Homo sapiens Transcription elongation factor A protein-like 9 (TCEAL9) [Q9UHQ7]

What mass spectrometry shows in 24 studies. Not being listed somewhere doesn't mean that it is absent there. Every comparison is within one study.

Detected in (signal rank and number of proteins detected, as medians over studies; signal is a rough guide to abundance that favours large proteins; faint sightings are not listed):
- vertebra  rank 140 of 5700 (1 study)
- skull  rank 230 of 5100 (1 study)
- pelvis  rank 400 of 5400 (1 study)
- pelvis bone marrow  rank 470 of 5500 (1 study)
- vertebra bone marrow  rank 620 of 5400 (1 study)
- skull bone marrow  rank 760 of 4300 (1 study)
- AGS cells  rank 1600 of 5200 (2 studies, 1600 to 1700)
- EA.hy926 cells  rank 3300 of 7900 (2 studies, 2600 to 3900)
- HFFF-TERT fibroblasts (Homo sapiens with human cytomegalovirus)  rank 2900 of 5800 (1 study)
- NCI-H2030 cells  rank 3400 of 7900 (1 study)
- SK-MEL-239 cells  rank 2600 of 4700 (1 study)
- dermal fibroblasts  rank 4000 of 7500 (2 studies, 2100 to 5900)
- HEK293T cells  rank 4700 of 7600 (3 studies, 3100 to 5100)

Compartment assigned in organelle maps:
- nucleus  NCI-H727 cells

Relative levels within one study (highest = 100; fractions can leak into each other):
- CAL-51 cells 100, HCC38 cells 24, HCC1143 cells 20, MDA-MB-157 cells 13, down to T47D cells 8
- HCC1937 cells 100, MDA-MB-231 cells 99, HCC2157 cells 61, HCC1599 cells 41, down to BT-549 cells 13
- PF-382 cells 100, CCRF-CEM cells 85, P12-ICHIKAWA cells 73, Kasumi-2 cells 51, down to ALL-SIL cells 7
- vertebra 100, skull 57, pelvis 32
- NCI-H2030 cells 100, A431 cells 25

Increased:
- influenza A virus infection (18 h) vs mock [human A549 cells]: 1.9× (n=3)
- MG132 vs DMSO in complete medium [human HEK293T cells]: 8× (n=4)
- MG132 vs DMSO in cysteine-free medium [human HEK293T cells]: 12× (n=4)
- MG132 (from 2 h after infection) vs no MG132, in vaccinia virus infection at 12 h [human HFFF-TERT fibroblasts]: 18× (n=3)
- 8 uM Bortezomib (4 h) vs untreated, proliferative cells [human IMR90 lung fibroblasts]: 5.5× (n=4)
- 8 uM Bortezomib (4 h) vs untreated, senescent cells [human IMR90 lung fibroblasts]: 5.4× (n=4)
- IFN-γ (48 h) vs no IFN-γ, both with negative control siRNA [human NCI-H1944 lung adenocarcinoma cells]: 1.7× (n=3)
- RMC-7977 (168 h) vs DMSO [human PANC-1 pancreatic cancer cells]: 3.6× (n=3)

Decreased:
- cysteine-free medium vs complete medium (24 h) [human HEK293T cells]: 1.6× (n=4)
- 10-fold excess cysteine vs complete medium (24 h) [human HEK293T cells]: 1.6× (n=4)
- day 8 vs day 0 of neuronal differentiation [H9 human embryonic stem cells differentiating into induced neurons by NGN2 induction]: 1.6× (n=2)
- day 10 vs day 0 of neuronal differentiation [H9 human embryonic stem cells differentiating into induced neurons by NGN2 induction]: 1.6× (n=2)
- day 12 vs day 0 of neuronal differentiation [H9 human embryonic stem cells differentiating into induced neurons by NGN2 induction]: 1.5× (n=2)
- iPSC 201B7 vs parental dermal fibroblasts [human induced pluripotent stem cells 201B7 vs human dermal fibroblasts HDF1388 in culture]: 2.1× (n=3)
- MALAT1 knockdown vs negative control [human LM3 hepatocellular carcinoma cells]: quantified only in control (n=3)
- IFN-γ (24 h) vs no IFN-γ, both with negative control siRNA [human NCI-H1944 lung adenocarcinoma cells]: 1.5× (n=3)
- IFN-γ (24 h) vs no IFN-γ, both with PTP4A1 siRNA [human NCI-H1944 lung adenocarcinoma cells]: 1.7× (n=3)

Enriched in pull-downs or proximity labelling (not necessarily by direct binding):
- 3xFLAG-UBE2H WT pull-down vs mock [anti-FLAG pull-downs from human HEK293 cells]: quantified only in UBE2H WT (n=3)

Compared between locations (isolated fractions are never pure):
- skull vs pelvis [Homo sapiens]: 1.7× higher (n=15)
- skull vs vertebra [Homo sapiens]: 1.8× lower (n=15)